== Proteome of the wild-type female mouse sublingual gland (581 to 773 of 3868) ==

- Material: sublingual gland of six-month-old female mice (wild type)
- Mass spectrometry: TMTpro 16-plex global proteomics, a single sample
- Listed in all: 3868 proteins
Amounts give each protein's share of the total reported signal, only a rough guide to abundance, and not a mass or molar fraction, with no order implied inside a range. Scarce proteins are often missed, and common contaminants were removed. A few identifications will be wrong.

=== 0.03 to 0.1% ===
gene	accession	protein name
Aass	Q99K67	Alpha-aminoadipic semialdehyde synthase, mitochondrial
Abce1	P61222	ATP-binding cassette sub-family E member 1
Abhd14b	Q8VCR7	Putative protein-lysine deacylase ABHD14B
Acadm	P45952	Medium-chain specific acyl-CoA dehydrogenase, mitochondrial
Acads	Q07417	Short-chain specific acyl-CoA dehydrogenase, mitochondrial
Acadsb	Q9DBL1	Short/branched chain specific acyl-CoA dehydrogenase, mitochondrial
Acbd3	Q8BMP6	Golgi resident protein GCP60
Acsf2	Q8VCW8	Medium-chain acyl-CoA ligase ACSF2, mitochondrial
Acsl1	P41216	Long-chain-fatty-acid--CoA ligase 1
Acss1	Q99NB1	Acetyl-coenzyme A synthetase 2-like, mitochondrial
Actr2	P61161	Actin-related protein 2
Acy1	Q99JW2	Aminoacylase-1
Aimp1	P31230	Aminoacyl tRNA synthase complex-interacting multifunctional protein 1
Alcam	Q61490	CD166 antigen
Aldh4a1	Q8CHT0	Delta-1-pyrroline-5-carboxylate dehydrogenase, mitochondrial
Ank3	G5E8K5	Ankyrin-3
Anpep	P97449	Aminopeptidase N
Anxa11	P97384	Annexin A11
Anxa3	O35639	Annexin A3
Ap3b1	Q9Z1T1	AP-3 complex subunit beta-1
Arf4	P61750	ADP-ribosylation factor 4
Arhgap1	Q5FWK3	Rho GTPase-activating protein 1
Arpc1b	Q9WV32	Actin-related protein 2/3 complex subunit 1B
Asah1	Q9WV54	Acid ceramidase
Atp6v1b2	P62814	V-type proton ATPase subunit B, brain isoform
Bgn	P28653	Biglycan
Blvrb	Q923D2	Flavin reductase (NADPH)
Ca3	P16015	Carbonic anhydrase 3
Cbr2	P08074	Carbonyl reductase [NADPH] 2
Cbx3	P23198	Chromobox protein homolog 3
Cenpv	Q9CXS4	Centromere protein V
Cgn	P59242	Cingulin
Cgnl1	Q6AW69	Cingulin-like protein 1
Ckb	Q04447	Creatine kinase B-type
Clint1	Q99KN9	Clathrin interactor 1
Clip1	Q922J3	CAP-Gly domain-containing linker protein 1
Cpa3	P15089	Mast cell carboxypeptidase A
Crip1	P63254	Cysteine-rich protein 1
Csde1	Q91W50	Cold shock domain-containing protein E1
Cttn	Q60598	Src substrate cortactin
Cyb5a	P56395	Cytochrome b5
Dap	Q91XC8	Death-associated protein 1
Dbi	P31786	Acyl-CoA-binding protein
Dbt	P53395	Lipoamide acyltransferase component of branched-chain alpha-keto acid dehydrogenase complex, mitochondrial
Dctn1	O08788	Dynactin subunit 1
Ddb1	Q3U1J4	DNA damage-binding protein 1
Decr1	Q9CQ62	2,4-dienoyl-CoA reductase [(3E)-enoyl-CoA-producing], mitochondrial
Dhx15	O35286	ATP-dependent RNA helicase DHX15
Dnajb11	Q99KV1	DnaJ homolog subfamily B member 11
Dnajc10	Q9DC23	DnaJ homolog subfamily C member 10
Eci1	P42125	Enoyl-CoA delta isomerase 1, mitochondrial
Eea1	Q8BL66	Early endosome antigen 1
Eif2s1	Q6ZWX6	Eukaryotic translation initiation factor 2 subunit 1
Eif2s3x	Q9Z0N1	Eukaryotic translation initiation factor 2 subunit 3, X-linked
Eif5	P59325	Eukaryotic translation initiation factor 5
Elavl1	P70372	ELAV-like protein 1
Elob	P62869	Elongin-B
Epcam	Q99JW5	Epithelial cell adhesion molecule
Ephx1	Q9D379	Epoxide hydrolase 1
Esyt1	Q3U7R1	Extended synaptotagmin-1
Fam114a1	Q9D281	Protein Noxp20
Farsb	Q9WUA2	Phenylalanine--tRNA ligase beta subunit
Fbl	P35550	rRNA 2'-O-methyltransferase fibrillarin
Fga	E9PV24	Fibrinogen alpha chain
Fgg	Q8VCM7	Fibrinogen gamma chain
Fus	P56959	RNA-binding protein FUS
Gcc2	Q8CHG3	GRIP and coiled-coil domain-containing protein 2
Gfus	P23591	GDP-L-fucose synthase
Glo1	Q9CPU0	Lactoylglutathione lyase
Glul	P15105	Glutamine synthetase
Golga3	P55937	Golgin subfamily A member 3
Golga5	Q9QYE6	Golgin subfamily A member 5
Golph3	Q9CRA5	Golgi phosphoprotein 3
Got1	P05201	Aspartate aminotransferase, cytoplasmic
Gpd1l	Q3ULJ0	Glycerol-3-phosphate dehydrogenase 1-like protein
Gspt1	Q8R050	Eukaryotic peptide chain release factor GTP-binding subunit ERF3A
Gsto1	O09131	Glutathione S-transferase omega-1
H1-0	P10922	Histone H1.0
H1-1	P43275	Histone H1.1
H1-5	P43276	Histone H1.5
H2-D1	P01899	H-2 class I histocompatibility antigen, D-B alpha chain
H2az2	Q3THW5	Histone H2A.V
Hdgf	P51859	Hepatoma-derived growth factor
Hint1	P70349	Adenosine 5'-monophosphoramidase HINT1
Hmga1	P17095	High mobility group protein HMG-I/HMG-Y
Hnrnpa0	Q9CX86	Heterogeneous nuclear ribonucleoprotein A0
Hnrnpa1	P49312	Heterogeneous nuclear ribonucleoprotein A1
Hp1bp3	Q3TEA8	Heterochromatin protein 1-binding protein 3
Hspa1a	Q61696	Heat shock 70 kDa protein 1A
Hspb1	P14602	Heat shock protein beta-1
Iars1	Q8BU30	Isoleucine--tRNA ligase, cytoplasmic
Itgb1	P09055	Integrin beta-1
Khdrbs1	Q60749	KH domain-containing, RNA-binding, signal transduction-associated protein 1
Kpnb1	P70168	Importin subunit beta-1
Leg1	Q8C6C9	Protein LEG1 homolog
Letm1	Q9Z2I0	Mitochondrial proton/calcium exchanger protein
Lonp1	Q8CGK3	Lon protease homolog, mitochondrial
Lrrfip1	Q3UZ39	Leucine-rich repeat flightless-interacting protein 1
Macf1	Q9QXZ0	Microtubule-actin cross-linking factor 1, isoforms 1/2/3/4
Macroh2a1	Q9QZQ8	Core histone macro-H2A.1
Map4	P27546	Microtubule-associated protein 4
Mccc1	Q99MR8	Methylcrotonoyl-CoA carboxylase subunit alpha, mitochondrial
Mccc2	Q3ULD5	Methylcrotonoyl-CoA carboxylase beta chain, mitochondrial
Mogs	Q80UM7	Mannosyl-oligosaccharide glucosidase
Mvp	Q9EQK5	Major vault protein
Naca	P70670	Nascent polypeptide-associated complex subunit alpha, muscle-specific form
Nap1l4	Q78ZA7	Nucleosome assembly protein 1-like 4
Naxd	Q9CZ42	ATP-dependent (S)-NAD(P)H-hydrate dehydratase
Naxe	Q8K4Z3	NAD(P)H-hydrate epimerase
Ndufa10	Q99LC3	NADH dehydrogenase [ubiquinone] 1 alpha subcomplex subunit 10, mitochondrial
Nebl	Q9DC07	LIM zinc-binding domain-containing Nebulette
Nedd4	P46935	E3 ubiquitin-protein ligase NEDD4
Nherf1	P70441	Na(+)/H(+) exchange regulatory cofactor NHE-RF1
Niban2	Q8R1F1	Protein Niban 2
Nid2	O88322	Nidogen-2
Nolc1	E9Q5C9	Nucleolar and coiled-body phosphoprotein 1
Nsfl1c	Q9CZ44	NSFL1 cofactor p47
Ola1	Q9CZ30	Obg-like ATPase 1
Osbp	Q3B7Z2	Oxysterol-binding protein 1
Pak2	Q8CIN4	Serine/threonine-protein kinase PAK 2
Pdcd4	Q61823	Programmed cell death protein 4
Pdlim1	O70400	PDZ and LIM domain protein 1
Pdlim5	Q8CI51	PDZ and LIM domain protein 5
Pdxk	Q8K183	Pyridoxal kinase
Pgls	Q9CQ60	6-phosphogluconolactonase
Pgm3	Q9CYR6	Phosphoacetylglucosamine mutase
Pon3	Q62087	Serum paraoxonase/lactonase 3
Postn	Q62009	Periostin
Preb	Q9WUQ2	Guanine nucleotide-exchange factor SEC12
Prpf19	Q99KP6	Pre-mRNA-processing factor 19
Prpf8	Q99PV0	Pre-mRNA-processing-splicing factor 8
Psma3	O70435	Proteasome subunit alpha type-3
Psma4	Q9R1P0	Proteasome subunit alpha type-4
Psmd2	Q8VDM4	26S proteasome non-ATPase regulatory subunit 2
Psmd3	P14685	26S proteasome non-ATPase regulatory subunit 3
Ptbp1	P17225	Polypyrimidine tract-binding protein 1
Ptges3	Q9R0Q7	Prostaglandin E synthase 3
Rab10	P61027	Ras-related protein Rab-10
Rab6a	P35279	Ras-related protein Rab-6A
Rac1	P63001	Ras-related C3 botulinum toxin substrate 1
Raly	Q64012	RNA-binding protein Raly
Rap1b	Q99JI6	Ras-related protein Rap-1b
Rbm14	Q8C2Q3	RNA-binding protein 14
Rcc2	Q8BK67	Protein RCC2
Rcn1	Q05186	Reticulocalbin-1
Rcn2	Q8BP92	Reticulocalbin-2
Rpl13	P47963	Large ribosomal subunit protein eL13
Rpl17	Q9CPR4	Large ribosomal subunit protein uL22
Rpl18	P35980	Large ribosomal subunit protein eL18
Rpl30	P62889	Large ribosomal subunit protein eL30
Rpl32	P62911	Large ribosomal subunit protein eL32
Rpl34	Q9D1R9	Large ribosomal subunit protein eL34
Rpl35	Q6ZWV7	Large ribosomal subunit protein uL29
Rps15a	P62245	Small ribosomal subunit protein uS8
Rps21	Q9CQR2	Small ribosomal subunit protein eS21
Rps24	P62849	Small ribosomal subunit protein eS24
Rps5	P97461	Small ribosomal subunit protein uS7
Rsu1	Q01730	Ras suppressor protein 1
Sardh	Q99LB7	Sarcosine dehydrogenase, mitochondrial
Sdf2l1	Q9ESP1	Stromal cell-derived factor 2-like protein 1
Sec13	Q9D1M0	Protein SEC13 homolog
Sec23ip	Q6NZC7	SEC23-interacting protein
Septin6	Q9R1T4	Septin-6
Septin9	Q80UG5	Septin-9
Serbp1	Q9CY58	SERPINE1 mRNA-binding protein 1
Serpina1b	P22599	Alpha-1-antitrypsin 1-2
Serpina3k	P07759	Serine protease inhibitor A3K
Serpinb1a	Q9D154	Leukocyte elastase inhibitor A
Sfxn1	Q99JR1	Sideroflexin-1
Slc25a1	Q8JZU2	Tricarboxylate transport protein, mitochondrial
Slc25a12	Q8BH59	Electrogenic aspartate/glutamate antiporter SLC25A12, mitochondrial
Snx2	Q9CWK8	Sorting nexin-2
Srp54	P14576	Signal recognition particle subunit SRP54
Srpra	Q9DBG7	Signal recognition particle receptor subunit alpha
Srsf5	O35326	Serine/arginine-rich splicing factor 5
Thrap3	Q569Z6	Thyroid hormone receptor-associated protein 3
Tm9sf4	Q8BH24	Transmembrane 9 superfamily member 4
Top2b	Q64511	DNA topoisomerase 2-beta
Tpm3	P21107	Tropomyosin alpha-3 chain
Tpr	F6ZDS4	Nucleoprotein TPR
Tuba4a	P68368	Tubulin alpha-4A chain
Tubb5	P99024	Tubulin beta-5 chain
Txndc12	Q9CQU0	Thioredoxin domain-containing protein 12
Uap1	Q91YN5	UDP-N-acetylhexosamine pyrophosphorylase
Ube2l3	P68037	Ubiquitin-conjugating enzyme E2 L3
Ube2n	P61089	Ubiquitin-conjugating enzyme E2 N
Ube2v1	Q9CZY3	Ubiquitin-conjugating enzyme E2 variant 1
Uqcrh	P99028	Cytochrome b-c1 complex subunit 6, mitochondrial
Vps35	Q9EQH3	Vacuolar protein sorting-associated protein 35
Vwa5a	Q99KC8	von Willebrand factor A domain-containing protein 5A
Wfdc12	Q9JHY3	WAP four-disulfide core domain protein 12
Yars1	Q91WQ3	Tyrosine--tRNA ligase, cytoplasmic
Ywhag	P61982	14-3-3 protein gamma